Rattus norvegicus Impdh1 (Inosine-5'-monophosphate dehydrogenase 1)

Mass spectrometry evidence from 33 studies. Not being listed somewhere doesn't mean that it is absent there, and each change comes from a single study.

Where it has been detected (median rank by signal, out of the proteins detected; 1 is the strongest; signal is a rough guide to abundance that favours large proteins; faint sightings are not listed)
- retina  no. 90 of 520 (2 studies, 74 to 100)
- RCS cells  no. 680 of 3400 (1 study)
- submandibular gland  no. 970 of 4700 (1 study)
- INS-1E cells  no. 1200 of 6300 (2 studies, 1100 to 1300)
- heart primordium  no. 1300 of 7200 (1 study)
- PC12 cells  no. 1000 of 3600 (3 studies, 630 to 1300)
- cardiac fibroblasts  no. 1100 of 2800 (1 study)
- INS-1 cells  no. 1500 of 5000 (1 study)
- primitive heart tube  no. 1800 of 7100 (1 study)
- cultured neuronal cells  no. 2000 of 6300 (1 study)
- cardiomyocytes  no. 1600 of 4000 (3 studies, 1200 to 2000)
- INS-1 832/13 cells  no. 1500 of 3200 (1 study)
- lung  no. 1900 of 5100 (3 studies, 1900 to 3800)
- cortical neurons  no. 1900 of 4700 (1 study)
- ovary  no. 1600 of 2400 (1 study)
- skeletal muscle  no. 2000 of 3400 (1 study)
- thymus  no. 2600 of 3800 (1 study)
- bone marrow mesenchymal stromal cells  no. 3600 of 7300 (1 study)
- hippocampus  no. 4300 of 8500 (2 studies, 4100 to 4600)
- kidney  no. 3500 of 5100 (1 study)
- left ventricle  no. 3600 of 5400 (1 study)
- neurointermediate lobe of pituitary  no. 4200 of 7300 (2 studies, 3800 to 4500)
- heart  no. 4100 of 6700 (1 study)
- frontal cortex  no. 4100 of 6700 (1 study)
- spinal cord  no. 4500 of 6900 (2 studies)

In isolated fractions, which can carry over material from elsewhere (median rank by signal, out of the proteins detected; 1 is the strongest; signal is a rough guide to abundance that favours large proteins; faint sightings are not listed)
- INS-1E cells, cytoplasm  no. 700 of 6800 (1 study)

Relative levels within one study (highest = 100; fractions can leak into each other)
- fractions of INS-1E cells: cytoplasm 100, whole 34, nucleus 4, membranes 3

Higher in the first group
- Tbx18 transduction vs GFP transduction, in neonatal rat ventricular myocytes in culture: 1.7-fold (n=5)

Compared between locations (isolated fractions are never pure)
- cytoplasm vs total lysate, in Rattus norvegicus INS-1E cells: 2.1-fold higher (n=3)
- membrane fraction vs total lysate, in Rattus norvegicus INS-1E cells: 13-fold lower (n=3)
- nucleus vs total lysate, in Rattus norvegicus INS-1E cells: 9.4-fold lower (n=3)
- leg muscle vs kidney, in Rattus norvegicus: 2.7-fold higher (n=4)